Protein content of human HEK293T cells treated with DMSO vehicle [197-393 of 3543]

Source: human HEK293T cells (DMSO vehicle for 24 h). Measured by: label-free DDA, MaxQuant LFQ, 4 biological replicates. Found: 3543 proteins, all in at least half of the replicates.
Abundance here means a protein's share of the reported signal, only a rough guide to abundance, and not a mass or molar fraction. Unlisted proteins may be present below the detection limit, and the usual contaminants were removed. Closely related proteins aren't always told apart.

{"gene": "RPL21", "name": "Large ribosomal subunit protein eL21", "share (%)": 0.1, "detected_in": "4/4"}
{"gene": "MAP4", "name": "Microtubule-associated protein 4", "share (%)": 0.1, "detected_in": "4/4"}
{"gene": "TBCA", "name": "Tubulin-specific chaperone A", "share (%)": 0.099, "detected_in": "4/4"}
{"gene": "RPS5", "name": "Small ribosomal subunit protein uS7", "share (%)": 0.098, "detected_in": "4/4"}
{"gene": "SHMT2", "name": "Serine hydroxymethyltransferase, mitochondrial", "share (%)": 0.098, "detected_in": "4/4"}
{"gene": "SND1", "name": "Staphylococcal nuclease domain-containing protein 1", "share (%)": 0.097, "detected_in": "4/4"}
{"gene": "FLNB", "name": "Filamin-B", "share (%)": 0.097, "detected_in": "4/4"}
{"gene": "TRIM28", "name": "Transcription intermediary factor 1-beta", "share (%)": 0.096, "detected_in": "4/4"}
{"gene": "ACLY", "name": "ATP-citrate synthase", "share (%)": 0.095, "detected_in": "4/4"}
{"gene": "AARS1", "name": "Alanine--tRNA ligase, cytoplasmic", "share (%)": 0.095, "detected_in": "4/4"}
{"gene": "RPL29", "name": "Large ribosomal subunit protein eL29", "share (%)": 0.094, "detected_in": "4/4"}
{"gene": "MDH1", "name": "Malate dehydrogenase, cytoplasmic", "share (%)": 0.093, "detected_in": "4/4"}
{"gene": "RPL11", "name": "Large ribosomal subunit protein uL5", "share (%)": 0.093, "detected_in": "4/4"}
{"gene": "RPL23", "name": "Large ribosomal subunit protein uL14", "share (%)": 0.093, "detected_in": "4/4"}
{"gene": "PDCD6IP", "name": "Programmed cell death 6-interacting protein", "share (%)": 0.092, "detected_in": "4/4"}
{"gene": "PSMA1", "name": "Proteasome subunit alpha type-1", "share (%)": 0.091, "detected_in": "4/4"}
{"gene": "AHCY", "name": "Adenosylhomocysteinase", "share (%)": 0.091, "detected_in": "4/4"}
{"gene": "MARCKSL1", "name": "MARCKS-related protein", "share (%)": 0.091, "detected_in": "4/4"}
{"gene": "HMGB2", "name": "High mobility group protein B2", "share (%)": 0.091, "detected_in": "4/4"}
{"gene": "DDX39B", "name": "Spliceosome RNA helicase DDX39B", "share (%)": 0.091, "detected_in": "4/4"}
{"gene": "MAPRE1", "name": "Microtubule-associated protein RP/EB family member 1", "share (%)": 0.09, "detected_in": "4/4"}
{"gene": "YARS1", "name": "Tyrosine--tRNA ligase, cytoplasmic", "share (%)": 0.09, "detected_in": "4/4"}
{"gene": "ACAT1", "name": "Acetyl-CoA acetyltransferase, mitochondrial", "share (%)": 0.09, "detected_in": "4/4"}
{"gene": "ANXA2/ANXA2P2", "name": "Annexin A2", "share (%)": 0.089, "detected_in": "4/4"}
{"gene": "G3BP1", "name": "Ras GTPase-activating protein-binding protein 1", "share (%)": 0.089, "detected_in": "4/4"}
{"gene": "HPRT1", "name": "Hypoxanthine-guanine phosphoribosyltransferase", "share (%)": 0.089, "detected_in": "4/4"}
{"gene": "CLIC1", "name": "Chloride intracellular channel protein 1", "share (%)": 0.089, "detected_in": "4/4"}
{"gene": "SF3B2", "name": "Splicing factor 3B subunit 2", "share (%)": 0.089, "detected_in": "4/4"}
{"gene": "VCL", "name": "Vinculin", "share (%)": 0.089, "detected_in": "4/4"}
{"gene": "RPS7", "name": "Small ribosomal subunit protein eS7", "share (%)": 0.089, "detected_in": "4/4"}
{"gene": "SET/SETSIP", "name": "Protein SET", "share (%)": 0.088, "detected_in": "4/4"}
{"gene": "CHORDC1", "name": "Cysteine and histidine-rich domain-containing protein 1", "share (%)": 0.087, "detected_in": "4/4"}
{"gene": "H2BC21/H2BC3/H2BC17/…", "name": "Histone H2B type 2-E", "share (%)": 0.087, "detected_in": "4/4"}
{"gene": "TLN1", "name": "Talin-1", "share (%)": 0.086, "detected_in": "4/4"}
{"gene": "CSDE1", "name": "Cold shock domain-containing protein E1", "share (%)": 0.086, "detected_in": "4/4"}
{"gene": "RPL18A", "name": "Large ribosomal subunit protein eL20", "share (%)": 0.086, "detected_in": "4/4"}
{"gene": "STMN1", "name": "Stathmin", "share (%)": 0.086, "detected_in": "4/4"}
{"gene": "KHDRBS1", "name": "KH domain-containing, RNA-binding, signal transduction-associated protein 1", "share (%)": 0.086, "detected_in": "4/4"}
{"gene": "PCBP2", "name": "Poly(rC)-binding protein 2", "share (%)": 0.083, "detected_in": "4/4"}
{"gene": "PSMD2", "name": "26S proteasome non-ATPase regulatory subunit 2", "share (%)": 0.083, "detected_in": "4/4"}
{"gene": "VDAC2", "name": "Non-selective voltage-gated ion channel VDAC2", "share (%)": 0.083, "detected_in": "4/4"}
{"gene": "SRRM2", "name": "Serine/arginine repetitive matrix protein 2", "share (%)": 0.083, "detected_in": "4/4"}
{"gene": "ELAVL1", "name": "ELAV-like protein 1", "share (%)": 0.083, "detected_in": "4/4"}
{"gene": "PRPF19", "name": "Pre-mRNA-processing factor 19", "share (%)": 0.082, "detected_in": "4/4"}
{"gene": "SPTBN1", "name": "Spectrin beta chain, non-erythrocytic 1", "share (%)": 0.082, "detected_in": "4/4"}
{"gene": "HNRNPF", "name": "Heterogeneous nuclear ribonucleoprotein F", "share (%)": 0.082, "detected_in": "4/4"}
{"gene": "KPNB1", "name": "Importin subunit beta-1", "share (%)": 0.082, "detected_in": "4/4"}
{"gene": "MCM4", "name": "DNA replication licensing factor MCM4", "share (%)": 0.081, "detected_in": "4/4"}
{"gene": "EZR", "name": "Ezrin", "share (%)": 0.081, "detected_in": "4/4"}
{"gene": "PRDX6", "name": "Peroxiredoxin-6", "share (%)": 0.081, "detected_in": "4/4"}
{"gene": "RPS13", "name": "Small ribosomal subunit protein uS15", "share (%)": 0.081, "detected_in": "4/4"}
{"gene": "NOLC1", "name": "Nucleolar and coiled-body phosphoprotein 1", "share (%)": 0.08, "detected_in": "4/4"}
{"gene": "RPS27", "name": "Small ribosomal subunit protein eS27", "share (%)": 0.08, "detected_in": "4/4"}
{"gene": "EEF1B2", "name": "Elongation factor 1-beta", "share (%)": 0.08, "detected_in": "4/4"}
{"gene": "YWHAG", "name": "14-3-3 protein gamma", "share (%)": 0.08, "detected_in": "4/4"}
{"gene": "PPIB", "name": "Peptidyl-prolyl cis-trans isomerase B", "share (%)": 0.08, "detected_in": "4/4"}
{"gene": "HMGN2", "name": "Non-histone chromosomal protein HMG-17", "share (%)": 0.08, "detected_in": "4/4"}
{"gene": "RANBP1", "name": "Ran-specific GTPase-activating protein", "share (%)": 0.079, "detected_in": "4/4"}
{"gene": "RPS23", "name": "Small ribosomal subunit protein uS12", "share (%)": 0.079, "detected_in": "4/4"}
{"gene": "PSMC5", "name": "26S proteasome regulatory subunit 8", "share (%)": 0.079, "detected_in": "4/4"}
{"gene": "CACYBP", "name": "Calcyclin-binding protein", "share (%)": 0.078, "detected_in": "4/4"}
{"gene": "CTTN", "name": "Src substrate cortactin", "share (%)": 0.078, "detected_in": "4/4"}
{"gene": "ARHGDIA", "name": "Rho GDP-dissociation inhibitor 1", "share (%)": 0.078, "detected_in": "4/4"}
{"gene": "HNRNPA0", "name": "Heterogeneous nuclear ribonucleoprotein A0", "share (%)": 0.078, "detected_in": "4/4"}
{"gene": "ATP1A1", "name": "Sodium/potassium-transporting ATPase subunit alpha-1", "share (%)": 0.077, "detected_in": "4/4"}
{"gene": "THRAP3", "name": "Thyroid hormone receptor-associated protein 3", "share (%)": 0.077, "detected_in": "4/4"}
{"gene": "PSMD1", "name": "26S proteasome non-ATPase regulatory subunit 1", "share (%)": 0.077, "detected_in": "4/4"}
{"gene": "EIF4H", "name": "Eukaryotic translation initiation factor 4H", "share (%)": 0.077, "detected_in": "4/4"}
{"gene": "PHB1", "name": "Prohibitin 1", "share (%)": 0.077, "detected_in": "4/4"}
{"gene": "GART", "name": "Trifunctional purine biosynthetic protein adenosine-3", "share (%)": 0.076, "detected_in": "4/4"}
{"gene": "EIF3I", "name": "Eukaryotic translation initiation factor 3 subunit I", "share (%)": 0.076, "detected_in": "4/4"}
{"gene": "DDX17", "name": "Probable ATP-dependent RNA helicase DDX17", "share (%)": 0.075, "detected_in": "4/4"}
{"gene": "GANAB", "name": "Neutral alpha-glucosidase AB", "share (%)": 0.075, "detected_in": "4/4"}
{"gene": "SF3B1", "name": "Splicing factor 3B subunit 1", "share (%)": 0.075, "detected_in": "4/4"}
{"gene": "BCLAF1", "name": "Bcl-2-associated transcription factor 1", "share (%)": 0.074, "detected_in": "4/4"}
{"gene": "RPL27A", "name": "Large ribosomal subunit protein uL15", "share (%)": 0.074, "detected_in": "4/4"}
{"gene": "RPL14", "name": "Large ribosomal subunit protein eL14", "share (%)": 0.073, "detected_in": "4/4"}
{"gene": "RPL34", "name": "Large ribosomal subunit protein eL34", "share (%)": 0.073, "detected_in": "4/4"}
{"gene": "ANKLE2", "name": "Ankyrin repeat and LEM domain-containing protein 2", "share (%)": 0.073, "detected_in": "3/4"}
{"gene": "RBM14", "name": "RNA-binding protein 14", "share (%)": 0.073, "detected_in": "4/4"}
{"gene": "ANXA5", "name": "Annexin A5", "share (%)": 0.073, "detected_in": "4/4"}
{"gene": "RPL36", "name": "Large ribosomal subunit protein eL36", "share (%)": 0.073, "detected_in": "4/4"}
{"gene": "CSE1L", "name": "Exportin-2", "share (%)": 0.073, "detected_in": "4/4"}
{"gene": "ARCN1", "name": "Coatomer subunit delta", "share (%)": 0.072, "detected_in": "4/4"}
{"gene": "MCM7", "name": "DNA replication licensing factor MCM7", "share (%)": 0.072, "detected_in": "4/4"}
{"gene": "CAP1", "name": "Adenylyl cyclase-associated protein 1", "share (%)": 0.072, "detected_in": "4/4"}
{"gene": "PPP2R1A", "name": "Serine/threonine-protein phosphatase 2A 65 kDa regulatory subunit A alpha isoform", "share (%)": 0.072, "detected_in": "4/4"}
{"gene": "MIF", "name": "Macrophage migration inhibitory factor", "share (%)": 0.071, "detected_in": "4/4"}
{"gene": "GSPT1", "name": "Eukaryotic peptide chain release factor GTP-binding subunit ERF3A", "share (%)": 0.071, "detected_in": "4/4"}
{"gene": "MCM6", "name": "DNA replication licensing factor MCM6", "share (%)": 0.071, "detected_in": "4/4"}
{"gene": "SUPT16H", "name": "FACT complex subunit SPT16", "share (%)": 0.071, "detected_in": "4/4"}
{"gene": "DPYSL5", "name": "Dihydropyrimidinase-related protein 5", "share (%)": 0.071, "detected_in": "4/4"}
{"gene": "FUBP1", "name": "Far upstream element-binding protein 1", "share (%)": 0.071, "detected_in": "4/4"}
{"gene": "PSMC2", "name": "26S proteasome regulatory subunit 7", "share (%)": 0.07, "detected_in": "4/4"}
{"gene": "KIF5B", "name": "Kinesin-1 heavy chain", "share (%)": 0.07, "detected_in": "4/4"}
{"gene": "NUDC", "name": "Nuclear migration protein nudC", "share (%)": 0.069, "detected_in": "4/4"}
{"gene": "ALDH18A1", "name": "Delta-1-pyrroline-5-carboxylate synthase", "share (%)": 0.069, "detected_in": "4/4"}
{"gene": "EIF4A3", "name": "Eukaryotic initiation factor 4A-III", "share (%)": 0.069, "detected_in": "4/4"}
{"gene": "AIFM1", "name": "Apoptosis-inducing factor 1, mitochondrial", "share (%)": 0.069, "detected_in": "4/4"}
{"gene": "DNAJC8", "name": "DnaJ homolog subfamily C member 8", "share (%)": 0.068, "detected_in": "4/4"}
{"gene": "RPL35", "name": "Large ribosomal subunit protein uL29", "share (%)": 0.068, "detected_in": "4/4"}
{"gene": "PRKCSH", "name": "Glucosidase 2 subunit beta", "share (%)": 0.068, "detected_in": "4/4"}
{"gene": "HNRNPR", "name": "Heterogeneous nuclear ribonucleoprotein R", "share (%)": 0.068, "detected_in": "4/4"}
{"gene": "ALDH9A1", "name": "4-trimethylaminobutyraldehyde dehydrogenase", "share (%)": 0.068, "detected_in": "4/4"}
{"gene": "IMMT", "name": "MICOS complex subunit MIC60", "share (%)": 0.068, "detected_in": "4/4"}
{"gene": "MCM3", "name": "DNA replication licensing factor MCM3", "share (%)": 0.067, "detected_in": "4/4"}
{"gene": "ABCE1", "name": "ATP-binding cassette sub-family E member 1", "share (%)": 0.067, "detected_in": "4/4"}
{"gene": "SNRPD2", "name": "Small nuclear ribonucleoprotein Sm D2", "share (%)": 0.067, "detected_in": "4/4"}
{"gene": "GLUD1/GLUD2", "name": "Glutamate dehydrogenase 1, mitochondrial", "share (%)": 0.067, "detected_in": "4/4"}
{"gene": "ACO2", "name": "Aconitate hydratase, mitochondrial", "share (%)": 0.067, "detected_in": "4/4"}
{"gene": "MKI67", "name": "Proliferation marker protein Ki-67", "share (%)": 0.066, "detected_in": "4/4"}
{"gene": "CAPRIN1", "name": "Caprin-1", "share (%)": 0.066, "detected_in": "4/4"}
{"gene": "RPS6", "name": "Small ribosomal subunit protein eS6", "share (%)": 0.066, "detected_in": "4/4"}
{"gene": "DARS1", "name": "Aspartate--tRNA ligase, cytoplasmic", "share (%)": 0.066, "detected_in": "4/4"}
{"gene": "PSMB5", "name": "Proteasome subunit beta type-5", "share (%)": 0.066, "detected_in": "4/4"}
{"gene": "ANP32A", "name": "Acidic leucine-rich nuclear phosphoprotein 32 family member A", "share (%)": 0.066, "detected_in": "4/4"}
{"gene": "HADHA", "name": "Trifunctional enzyme subunit alpha, mitochondrial", "share (%)": 0.066, "detected_in": "4/4"}
{"gene": "PRPS1", "name": "Ribose-phosphate pyrophosphokinase 1", "share (%)": 0.066, "detected_in": "4/4"}
{"gene": "PSMA6", "name": "Proteasome subunit alpha type-6", "share (%)": 0.065, "detected_in": "4/4"}
{"gene": "HNRNPDL", "name": "Heterogeneous nuclear ribonucleoprotein D-like", "share (%)": 0.065, "detected_in": "4/4"}
{"gene": "STUB1", "name": "E3 ubiquitin-protein ligase CHIP", "share (%)": 0.065, "detected_in": "4/4"}
{"gene": "SNRPF", "name": "Small nuclear ribonucleoprotein F", "share (%)": 0.065, "detected_in": "4/4"}
{"gene": "UQCRC1", "name": "Cytochrome b-c1 complex subunit 1, mitochondrial", "share (%)": 0.065, "detected_in": "4/4"}
{"gene": "EIF2S3/EIF2S3B", "name": "Eukaryotic translation initiation factor 2 subunit 3", "share (%)": 0.065, "detected_in": "4/4"}
{"gene": "KPNA2", "name": "Importin subunit alpha-1", "share (%)": 0.065, "detected_in": "4/4"}
{"gene": "MYL6", "name": "Myosin light polypeptide 6", "share (%)": 0.065, "detected_in": "4/4"}
{"gene": "PFAS", "name": "Phosphoribosylformylglycinamidine synthase", "share (%)": 0.064, "detected_in": "4/4"}
{"gene": "SRSF4", "name": "Serine/arginine-rich splicing factor 4", "share (%)": 0.064, "detected_in": "4/4"}
{"gene": "PHB2", "name": "Prohibitin-2", "share (%)": 0.064, "detected_in": "4/4"}
{"gene": "HDLBP", "name": "Vigilin", "share (%)": 0.064, "detected_in": "4/4"}
{"gene": "TMPO", "name": "Lamina-associated polypeptide 2, isoform alpha", "share (%)": 0.064, "detected_in": "4/4"}
{"gene": "CANX", "name": "Calnexin", "share (%)": 0.063, "detected_in": "4/4"}
{"gene": "RUVBL2", "name": "RuvB-like 2", "share (%)": 0.063, "detected_in": "4/4"}
{"gene": "HINT1", "name": "Adenosine 5'-monophosphoramidase HINT1", "share (%)": 0.063, "detected_in": "4/4"}
{"gene": "MCM2", "name": "DNA replication licensing factor MCM2", "share (%)": 0.063, "detected_in": "4/4"}
{"gene": "LUC7L2", "name": "Putative RNA-binding protein Luc7-like 2", "share (%)": 0.063, "detected_in": "4/4"}
{"gene": "ACAT2", "name": "Acetyl-CoA acetyltransferase, cytosolic", "share (%)": 0.063, "detected_in": "4/4"}
{"gene": "RTCB", "name": "RNA-splicing ligase RtcB homolog", "share (%)": 0.063, "detected_in": "4/4"}
{"gene": "RPS21", "name": "Small ribosomal subunit protein eS21", "share (%)": 0.062, "detected_in": "4/4"}
{"gene": "PSAT1", "name": "Phosphoserine aminotransferase", "share (%)": 0.062, "detected_in": "4/4"}
{"gene": "HSD17B10", "name": "3-hydroxyacyl-CoA dehydrogenase type-2", "share (%)": 0.062, "detected_in": "4/4"}
{"gene": "RPN1", "name": "Dolichyl-diphosphooligosaccharide--protein glycosyltransferase subunit 1", "share (%)": 0.062, "detected_in": "4/4"}
{"gene": "CAND1", "name": "Cullin-associated NEDD8-dissociated protein 1", "share (%)": 0.062, "detected_in": "4/4"}
{"gene": "AKR1B1", "name": "Aldo-keto reductase family 1 member B1", "share (%)": 0.062, "detected_in": "4/4"}
{"gene": "SF3B3", "name": "Splicing factor 3B subunit 3", "share (%)": 0.061, "detected_in": "4/4"}
{"gene": "TPT1", "name": "Translationally-controlled tumor protein", "share (%)": 0.061, "detected_in": "4/4"}
{"gene": "APEX1", "name": "DNA repair nuclease/redox regulator APEX1", "share (%)": 0.061, "detected_in": "4/4"}
{"gene": "PSMC4", "name": "26S proteasome regulatory subunit 6B", "share (%)": 0.061, "detected_in": "4/4"}
{"gene": "FUS", "name": "RNA-binding protein FUS", "share (%)": 0.06, "detected_in": "4/4"}
{"gene": "RPL12", "name": "Large ribosomal subunit protein uL11", "share (%)": 0.06, "detected_in": "4/4"}
{"gene": "TOP1", "name": "DNA topoisomerase 1", "share (%)": 0.059, "detected_in": "4/4"}
{"gene": "DLD", "name": "Dihydrolipoyl dehydrogenase, mitochondrial", "share (%)": 0.059, "detected_in": "4/4"}
{"gene": "MARCKS", "name": "Myristoylated alanine-rich C-kinase substrate", "share (%)": 0.057, "detected_in": "4/4"}
{"gene": "PYGL", "name": "Glycogen phosphorylase, liver form", "share (%)": 0.057, "detected_in": "4/4"}
{"gene": "RPL35A", "name": "Large ribosomal subunit protein eL33", "share (%)": 0.057, "detected_in": "4/4"}
{"gene": "ERH", "name": "Enhancer of rudimentary homolog", "share (%)": 0.057, "detected_in": "4/4"}
{"gene": "PSMA7", "name": "Proteasome subunit alpha type-7", "share (%)": 0.057, "detected_in": "4/4"}
{"gene": "SF3A1", "name": "Splicing factor 3A subunit 1", "share (%)": 0.057, "detected_in": "4/4"}
{"gene": "UQCRC2", "name": "Cytochrome b-c1 complex subunit 2, mitochondrial", "share (%)": 0.057, "detected_in": "4/4"}
{"gene": "OAT", "name": "Ornithine aminotransferase, mitochondrial", "share (%)": 0.057, "detected_in": "4/4"}
{"gene": "GARS1", "name": "Glycine--tRNA ligase", "share (%)": 0.057, "detected_in": "4/4"}
{"gene": "EIF3C/EIF3CL", "name": "Eukaryotic translation initiation factor 3 subunit C", "share (%)": 0.056, "detected_in": "4/4"}
{"gene": "VDAC1", "name": "Non-selective voltage-gated ion channel VDAC1", "share (%)": 0.056, "detected_in": "4/4"}
{"gene": "PGD", "name": "6-phosphogluconate dehydrogenase, decarboxylating", "share (%)": 0.056, "detected_in": "4/4"}
{"gene": "NUMA1", "name": "Nuclear mitotic apparatus protein 1", "share (%)": 0.056, "detected_in": "4/4"}
{"gene": "STRAP", "name": "Serine-threonine kinase receptor-associated protein", "share (%)": 0.056, "detected_in": "4/4"}
{"gene": "TRAP1", "name": "Heat shock protein 75 kDa, mitochondrial", "share (%)": 0.056, "detected_in": "4/4"}
{"gene": "YWHAQ", "name": "14-3-3 protein theta", "share (%)": 0.055, "detected_in": "4/4"}
{"gene": "NSFL1C", "name": "NSFL1 cofactor p47", "share (%)": 0.055, "detected_in": "4/4"}
{"gene": "PSMC1", "name": "26S proteasome regulatory subunit 4", "share (%)": 0.055, "detected_in": "4/4"}
{"gene": "EIF3B", "name": "Eukaryotic translation initiation factor 3 subunit B", "share (%)": 0.055, "detected_in": "4/4"}
{"gene": "SRRT", "name": "Serrate RNA effector molecule homolog", "share (%)": 0.055, "detected_in": "4/4"}
{"gene": "SMC1A", "name": "Structural maintenance of chromosomes protein 1A", "share (%)": 0.055, "detected_in": "4/4"}
{"gene": "DDB1", "name": "DNA damage-binding protein 1", "share (%)": 0.055, "detected_in": "4/4"}
{"gene": "PSMA5", "name": "Proteasome subunit alpha type-5", "share (%)": 0.054, "detected_in": "4/4"}
{"gene": "NAP1L4", "name": "Nucleosome assembly protein 1-like 4", "share (%)": 0.053, "detected_in": "4/4"}
{"gene": "TARS1", "name": "Threonine--tRNA ligase 1, cytoplasmic", "share (%)": 0.053, "detected_in": "4/4"}
{"gene": "RPS17", "name": "Small ribosomal subunit protein eS17", "share (%)": 0.053, "detected_in": "4/4"}
{"gene": "PPM1G", "name": "Protein phosphatase 1G", "share (%)": 0.053, "detected_in": "4/4"}
{"gene": "FBL", "name": "rRNA 2'-O-methyltransferase fibrillarin", "share (%)": 0.053, "detected_in": "4/4"}
{"gene": "BCAP31", "name": "B-cell receptor-associated protein 31", "share (%)": 0.053, "detected_in": "4/4"}
{"gene": "HUWE1", "name": "E3 ubiquitin-protein ligase HUWE1", "share (%)": 0.052, "detected_in": "4/4"}
{"gene": "IARS1", "name": "Isoleucine--tRNA ligase, cytoplasmic", "share (%)": 0.052, "detected_in": "4/4"}
{"gene": "RPL37A", "name": "Large ribosomal subunit protein eL43", "share (%)": 0.052, "detected_in": "4/4"}
{"gene": "RUVBL1", "name": "RuvB-like 1", "share (%)": 0.052, "detected_in": "4/4"}
{"gene": "SSBP1", "name": "Single-stranded DNA-binding protein, mitochondrial", "share (%)": 0.052, "detected_in": "4/4"}
{"gene": "SMC3", "name": "Structural maintenance of chromosomes protein 3", "share (%)": 0.052, "detected_in": "4/4"}
{"gene": "DDX1", "name": "ATP-dependent RNA helicase DDX1", "share (%)": 0.052, "detected_in": "4/4"}
{"gene": "SNRNP70", "name": "U1 small nuclear ribonucleoprotein 70 kDa", "share (%)": 0.052, "detected_in": "4/4"}
{"gene": "PABPC4", "name": "Polyadenylate-binding protein 4", "share (%)": 0.051, "detected_in": "4/4"}
{"gene": "EIF3G", "name": "Eukaryotic translation initiation factor 3 subunit G", "share (%)": 0.051, "detected_in": "4/4"}
{"gene": "SRSF2", "name": "Serine/arginine-rich splicing factor 2", "share (%)": 0.051, "detected_in": "4/4"}
{"gene": "GSTO1", "name": "Glutathione S-transferase omega-1", "share (%)": 0.05, "detected_in": "4/4"}
{"gene": "PFDN2", "name": "Prefoldin subunit 2", "share (%)": 0.05, "detected_in": "4/4"}
{"gene": "PSMB7", "name": "Proteasome subunit beta type-7", "share (%)": 0.05, "detected_in": "4/4"}
{"gene": "EFTUD2", "name": "116 kDa U5 small nuclear ribonucleoprotein component", "share (%)": 0.05, "detected_in": "4/4"}
{"gene": "CAPZA1", "name": "F-actin-capping protein subunit alpha-1", "share (%)": 0.05, "detected_in": "4/4"}